## Plekha4 Pleckstrin homology domain-containing family A member 4, Mus musculus [Q8VC98]

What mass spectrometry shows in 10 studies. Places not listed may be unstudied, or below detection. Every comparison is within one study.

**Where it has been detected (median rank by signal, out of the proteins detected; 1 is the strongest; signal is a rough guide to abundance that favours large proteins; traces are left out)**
- iKras PDAC cells  rank 1000 of 5100 (1 study)
- dorsal root ganglion  rank 1300 of 7900 (3 studies, 1200 to 1800)
- sciatic nerve  rank 1300 of 6400 (5 studies, 380 to 1900)

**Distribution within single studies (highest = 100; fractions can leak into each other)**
- sciatic nerve 100, dorsal root ganglion 26

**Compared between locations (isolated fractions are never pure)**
- Mus musculus; dorsal spinal cord vs dorsal root ganglia: quantified only in DRG (n=6)

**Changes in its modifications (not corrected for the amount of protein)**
- S194 phosphorylation (Q8VC98): quiescent primary lung fibroblasts from mice, grown to confluence in culture; 32 °C vs 37 °C, both in 350 mOsm/l medium: 1.5-fold higher (n=2)
- S511 phosphorylation (Q8VC98): quiescent primary lung fibroblasts from mice, grown to confluence in culture; 32 °C vs 37 °C, both in 350 mOsm/l medium: 2-fold higher (n=2)
- S562 phosphorylation (Q8VC98): mouse Ba/F3 pro-B cells expressing JAK2; JAK2 V617F vs wild-type JAK2, both untreated: 2.8-fold lower (n=4)
- S562 phosphorylation (Q8VC98): mouse Ba/F3 pro-B cells expressing JAK2; EPO vs untreated, wild-type JAK2: 1.7-fold lower (n=4)
- S562 phosphorylation (Q8VC98): mouse Ba/F3 pro-B cells expressing JAK2; ruxolitinib and EPO vs EPO alone, wild-type JAK2: 1.6-fold higher (n=4)
- S562 phosphorylation (Q8VC98): quiescent primary lung fibroblasts from mice, grown to confluence in culture; 32 °C vs 37 °C, both in 350 mOsm/l medium: 1.8-fold higher (n=2)